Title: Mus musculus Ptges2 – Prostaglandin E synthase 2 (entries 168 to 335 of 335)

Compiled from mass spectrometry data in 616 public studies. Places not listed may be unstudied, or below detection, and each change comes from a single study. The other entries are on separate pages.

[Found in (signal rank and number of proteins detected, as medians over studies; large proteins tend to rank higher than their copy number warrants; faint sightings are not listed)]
• embryonic cerebral cortex | #3000 of 6200 (2 studies, 2700 to 3300)
• lung tumor | #2800 of 5500 (1 study)
• pancreatic islets | #3200 of 7200 (4 studies, 2500 to 3700)
• glomerular endothelial cells | #2400 of 4000 (1 study)
• neural stem cells | #3100 of 6500 (2 studies, 1700 to 4400)
• forebrain excitatory neurons | #2600 of 4700 (1 study)
• bEnd.3 cells | #2800 of 5300 (2 studies, 2500 to 3100)
• lung adenocarcinoma cells | #2900 of 5500 (1 study)
• B16-F10 cells | #3400 of 7400 (1 study)
• podocytes | #2900 of 5500 (2 studies, 2200 to 3600)
• alveolar macrophages | #2500 of 4000 (1 study)
• dentate gyrus granule cell layer | #2400 of 3700 (1 study)
• activated splenocytes | #2900 of 5000 (1 study)
• liver sinusoidal endothelial cells | #3200 of 6500 (1 study)
• MIN6 cells | #3700 of 8300 (1 study)
• midbrain | #2900 of 5100 (1 study)
• glomeruli | #4000 of 9700 (1 study)
• MII oocytes | #2900 of 5200 (2 studies, 2600 to 3300)
• NSC-34 cells | #3200 of 6300 (1 study)
• activated B cells | #3600 of 7800 (2 studies, 3000 to 4100)
• colon (Mus musculus with Citrobacter rodentium) | #2800 of 4700 (1 study)
• N9 microglia | #3300 of 6300 (1 study)
• macrophages | #3000 of 5500 (2 studies, 2800 to 3200)
• thoracic aorta | #3700 of 7900 (1 study)
• cortical astrocytes | #3300 of 6500 (1 study)
• embryonic stem cells | #3100 of 5700 (13 studies, middle half 2900 to 3400)
• RAW264.7 cells | #3000 of 5300 (3 studies, 2900 to 4200)
• CLU177 cells | #2700 of 4100 (1 study)
• microglia | #3300 of 6100 (8 studies, middle half 2100 to 3400)
• sciatic nerve | #3400 of 6700 (4 studies, 2000 to 3700)
• B cells | #3500 of 6800 (2 studies, 3300 to 3700)
• CD4+ T cells | #3600 of 7100 (6 studies, 2100 to 4800)
• bone marrow monocytes | #2700 of 4100 (1 study)
• Hepa 1-6 cells | #3300 of 6100 (2 studies, 2400 to 4300)
• late 1-cell embryo | #3100 of 5200 (2 studies)
• cultured hippocampal neurons | #2900 of 4400 (1 study)
• CD8+ T cells | #3600 of 6900 (8 studies, middle half 2900 to 4000)
• late 2-cell embryo | #3100 of 5200 (2 studies, 2900 to 3400)
• circle of Willis | #2700 of 4000 (1 study)
• Th2 cells | #3700 of 7200 (2 studies, 2800 to 4500)
• cancer-associated fibroblasts | #3200 of 5500 (1 study)
• tenocytes | #3400 of 6200 (1 study)
• B16 cells | #3300 of 5600 (1 study)
• IMG microglial cells | #3900 of 7700 (2 studies, 3000 to 4900)
• MH22a cells | #3500 of 6300 (1 study)
• bone marrow-derived macrophages | #3500 of 6300 (6 studies, 2400 to 4400)
• peritoneal macrophages | #3700 of 6800 (1 study)
• ML-1 cells | #3800 of 7000 (1 study)
• head | #3500 of 5800 (1 study)
• pancreatic cancer organoids | #3300 of 5100 (1 study)
• gastruloids | #3400 of 5500 (1 study)
• pancreatic cancer cells | #3900 of 7100 (1 study)
• marginal zone B cells | #3200 of 4900 (1 study)
• AML cells | #3400 of 5600 (1 study)
• splenic marginal zone B cells | #3200 of 4900 (1 study)
• splenic red pulp macrophages | #3700 of 6400 (1 study)
• mini-oocytes | #3600 of 6000 (1 study)
• Th17 cells | #3600 of 6000 (1 study)
• preosteoclasts | #3500 of 5600 (1 study)
• spinal cord stem cell cultures | #3400 of 4900 (1 study)
• paw skin | #4000 of 6900 (2 studies, 3600 to 4400)
• hematopoietic progenitor cells | #4000 of 6600 (1 study)
• neural progenitor cells | #3900 of 6300 (1 study)
• anterior presomitic mesoderm | #4300 of 7500 (1 study)
• somites | #4300 of 7500 (1 study)
• J774A.1 cells | #3800 of 5900 (1 study)
• T cells | #4100 of 6800 (2 studies, 3300 to 4900)
• MutuDC cells | #4000 of 6400 (1 study)
• embryo | #3700 of 5400 (2 studies, 3500 to 4000)
• neuroblastoma tumor | #4600 of 8200 (2 studies, 4000 to 5200)
• muscle stem cells | #4300 of 6900 (1 study)
• forearm bone | #4100 of 6400 (1 study)
• cytotoxic T cells | #4400 of 6800 (3 studies, 3700 to 4700)
• γδT17 cells | #4200 of 6100 (1 study)
• posterior presomitic mesoderm | #4700 of 7400 (1 study)
• hippocampal graft (Homo sapiens with Mus musculus) | #5100 of 7600 (1 study)

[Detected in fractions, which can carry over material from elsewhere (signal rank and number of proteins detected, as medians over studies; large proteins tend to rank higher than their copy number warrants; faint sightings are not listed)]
• pluripotent stem cells, chromatin | #210 of 5600 (1 study)
• heart, membranes | #360 of 3800 (2 studies, 280 to 450)
• brown adipose tissue, mitochondria | #200 of 1100 (6 studies, 96 to 320)
• kidney, integral membranes | #250 of 1700 (1 study)
• brown adipocytes, mitochondria | #350 of 3200 (1 study)
• heart, integral membranes | #210 of 1100 (1 study)
• kidney, mitochondria | #270 of 1600 (1 study)
• heart, mitochondria | #260 of 1300 (10 studies, middle half 230 to 330)
• skeletal muscle, mitochondria | #210 of 800 (2 studies, 160 to 250)
• gastrocnemius muscle, soluble fraction | #490 of 4300 (1 study)
• kidney, extracted fraction | #400 of 2300 (1 study)
• brain, mitochondria | #420 of 2500 (2 studies, 320 to 520)
• kidney tubular epithelial cells, mitochondria | #360 of 1400 (1 study)
• cerebral cortex, synaptoneurosomes | #1000 of 8600 (1 study)
• retina photoreceptor segments, photoreceptor segments | #620 of 3000 (1 study)
• liver, mitochondria | #560 of 2000 (2 studies, 440 to 670)
• brain, synaptic vesicles | #750 of 3100 (1 study)
• brain, membranes | #1000 of 4300 (2 studies, 980 to 1100)
• heart left ventricle, soluble fraction | #1200 of 5500 (1 study)
• liver, cytoplasm | #1400 of 6600 (1 study)
• cerebral cortex, synaptosomes | #1400 of 6400 (2 studies, 1200 to 1600)
• striatum, synaptosomes | #1800 of 7800 (1 study)
• hippocampus, synaptosomes | #1400 of 4800 (3 studies, 300 to 1600)
• kidney, nuclear extract | #1800 of 7200 (1 study)
• cortical neuron soma, soma | #1600 of 5800 (1 study)
• mesothelial cells, membranes | #1700 of 6000 (1 study)
• bone marrow, membranes | #2200 of 8500 (1 study)
• brain microvessels, microvascular fragments | #2600 of 9100 (1 study)

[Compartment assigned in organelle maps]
• mitochondrion (UniProt gives Golgi and nucleus) | cortical neurons, primary neurons, liver, E14TG2a cells, RAW264.7 cells

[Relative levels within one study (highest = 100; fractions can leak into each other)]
• brown adipose tissue mitochondria 100, kidney mitochondria 51, heart mitochondria 44, liver mitochondria 29
• right ventricle 100, left ventricle 77, right atrium 39, left atrium 37
• kidney 100, lung 7, spleen 2, thymus 2
• blastocyst 100, late 1-cell embryo 72, MII oocytes 64, late 2-cell embryo 57, down to 8-cell embryo 47
• BV-2 cells 100, cultured microglia 40, microglia 31
• heart 100, kidney 60, stomach 51, brain 48, down to bone marrow 13
• dorsal spinal cord 100, dorsal root ganglion 65, sciatic nerve 44, paw skin 33
• fractions of 4T1 cells: blebbisomes 100, 2800 g pellet 47, motile vesicles 37, large extracellular vesicles 32, down to small extracellular vesicles 7

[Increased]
• flow-sorted bone marrow neutrophils of adult mice; Candida albicans infection (5 days) vs PBS injection: 1.8-fold (n=3)
• EpCAM+ colonic epithelial cells sorted from distal colon of C57BL/6 mice; C. rodentium-attached vs non-attached cells, wild-type infection at 6 dpi: 1.5-fold (n=3)
• mouse embryonic fibroblasts and early iPSC colonies during reprogramming with Yamanaka factors; day 3 vs day 0 of reprogramming, CYLD-deficient: 1.5-fold (n=3)
• gastrocnemius muscle of adult male mice; COX10 knockout vs wild type: 1.7-fold (n=3)
• ultrapure mitochondria isolated from hearts of 17-week-old mice; Ssbp1 knockout vs control: 2.6-fold (n=5)
• Percoll-purified mitochondria from hearts of mice; Polrmt knockout vs control: 1.6-fold (n=9)
• Percoll-purified mitochondria from hearts of mice; Tfam knockout vs control: 1.9-fold (n=2)
• Percoll-purified mitochondria from hearts of mice; Mterf4 knockout vs control: 1.8-fold (n=4)
• Percoll-purified mitochondria from hearts of mice; Twnk knockout vs control: 1.8-fold (n=3)
• mini-gut organoids grown from mouse Lgr5+ intestinal stem cells in Matrigel; differentiated enterocyte-like state (Wnt inhibition with IWP-2) vs crypt-like state (Wnt stimulation with CHIR99021): 1.6-fold (n=3)
• mini-gut organoids grown in Matrigel from mouse Lgr5+ intestinal stem cells; differentiated (Wnt inhibition, IWP-2) vs crypt-like (Wnt stimulation, CHIR99021): 1.6-fold (n=3)
• kidney of C57BL/6J mice; 4 weeks vs 1 week of age: 2.3-fold (n=10)
• liver tissue of adult male C57BL/6N mice on a high-fat diet; IMT vs vehicle, both on a high-fat diet: 1.5-fold (n=3)
• ultrapure mitochondria isolated from liver of adult male C57BL/6N mice on a chow diet; IMT vs vehicle, both on a chow diet: 1.6-fold (n=3)
• ultrapure mitochondria isolated from liver of adult male C57BL/6N mice on a high-fat diet; IMT vs vehicle, both on a high-fat diet: 1.6-fold (n=3)
• liver of mice; liver-specific Lonp1 knockout vs wild type: 2.5-fold (n=3)
• quiescent primary lung fibroblasts from mice, grown to confluence in culture; 32 °C vs 37 °C, both in 350 mOsm/l medium: 1.3-fold (n=2)
• primary hepatocytes isolated from liver of adult male C57BL/6NTac mice and 2D-cultured vs liver of adult male C57BL/6NTac mice; 24 h 2D culture of primary hepatocytes vs whole liver: 1.6-fold (n=8)
• YFP-high sorted Purkinje neurons of mice; Mfn2 knockout vs control, at 8 weeks: 2-fold (n=3)
• subcutaneous white adipose tissue of male C57BL/6J mice; cold (5 °C) vs thermoneutral (30 °C), 3 weeks: 3.8-fold (n=5)
• murine T cells; hypoxia vs normoxia, wild type: 1.6-fold (n=4)
• testis of six-week-old male C57 mice; NHWD870 (4 mg/kg, 3 weeks) vs untreated: 1.3-fold (n=3)
• white adipose tissue of mice; 5% protein vs 20% protein diet, both high-carbohydrate, wild type: 2.4-fold (n=4)

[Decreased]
• in vitro activated cytotoxic T lymphocytes from mouse, maintained in IL-2; Usp30 knockout vs wild type, IL-2 maintained: 17-fold (n=4)
• in vitro activated cytotoxic T lymphocytes from mouse, maintained in IL-2; Usp30 knockout vs wild type, both restimulated with anti-CD3 for 4.5 h: 3.6-fold (n=4)
• in vitro activated cytotoxic T lymphocytes from mouse, maintained in IL-2; Usp30 knockout vs wild type, both restimulated with anti-CD3 for 4.5 h plus cycloheximide: 5.1-fold (n=4)
• mouse embryonic stem cells (E14TG2a) differentiated towards epiblast-like cells; 72 h of epiblast-like cell induction vs untreated: 1.5-fold (n=4)
• epididymal visceral white adipose tissue of mice; 4 weeks high-fat diet then 4 weeks chow vs 8 weeks regular chow: 2.2-fold (n=5)
• gastrocnemius muscle of adult male mice; muscle-specific Taz knockout vs wild type, both on high-fat control diet: 2-fold (n=5)
• gastrocnemius muscle of adult male mice; muscle-specific Taz knockout vs wild type, both on high-fat diet with fish oil: 2.2-fold (n=4)
• heart tissue of mice; heterozygous Chchd10 mutant knock-in vs wild type: 1.7-fold (n=4)
• immortalized bone-marrow-derived macrophages from mice; transfected Kdo2-lipid A (1 ng/mL, 24 h) vs untreated: 1.6-fold (n=3)
• immortalized bone-marrow-derived macrophages from mice; Pam3CSK4 priming then transfected lipid IVa vs untreated: 2.5-fold (n=3)
• intestinal epithelial cells isolated from the colon of mice; wild-type Citrobacter rodentium infection vs uninfected: 1.6-fold (n=2)
• kidney of adult mice; unilateral ureteral obstruction vs sham operation: 3.2-fold (n=5)
• mitochondria isolated from liver of adult C3H/HeJ mice; DEN-induced tumor vs nontumor tissue of DEN-treated mice: 1.6-fold (n=9)
• oocytes isolated from mouse ovaries; postnatal day 5 vs day 2: 2.6-fold (n=6)
• right ventricle of mice; Pkp2 conditional knockout vs control: 1.5-fold (n=5)
• superior mesenteric artery of 14-week-old mice; smooth muscle-specific LRP1 knockout vs wild type: quantified only in wild type (n=4)

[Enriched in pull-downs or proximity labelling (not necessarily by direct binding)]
• nuclear extracts of mouse embryonic stem cells incubated with beads; Klf2 pull-down vs control pull-down: 3.2-fold (n=2, technical repeats)
• streptavidin enrichments from pieces of mouse liver incubated with clickable probes; probe 3ha-labelled enrichment vs no-probe control: 2.1-fold (n=6)

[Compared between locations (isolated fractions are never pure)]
• extracellular vesicles from mouse 4T1 breast cancer cells; MoVes vs small EVs: 5.7-fold higher (n=3)
• Mus musculus mitochondria; heart vs brown adipose tissue: 2.1-fold lower (n=5)
• Mus musculus mitochondria; kidney vs liver: 1.9-fold higher (n=5)
• Mus musculus; kidney vs brain: 1.6-fold higher (n=2)
• Mus musculus; kidney vs brain: 1.4-fold higher (n=2)
• Mus musculus nuclear extract; kidney vs liver, ZT4: 1.8-fold higher (n=3)
• Mus musculus nuclear extract; kidney vs liver, ZT7: 2.6-fold higher (n=3)
• heart tissue of mice; left atrium vs left ventricle: 2-fold lower (n=3)
• Mus musculus; lung vs kidney: 16-fold lower (n=3)
• Mus musculus nuclear extract; lung vs liver, ZT10: 2.1-fold lower (n=3)
• Mus musculus; preCFU-E vs preMegE, both wild type: 2.3-fold higher (n=3)
• Mus musculus; outer nuclear layer vs photoreceptor segments, in control mice: 24-fold lower (n=6)
• heart tissue of mice; right atrium vs right ventricle: 2.6-fold lower (n=3)
• Mus musculus; epithelial cell-enriched fraction vs whole jejunum tissue: 1.8-fold higher (n=9)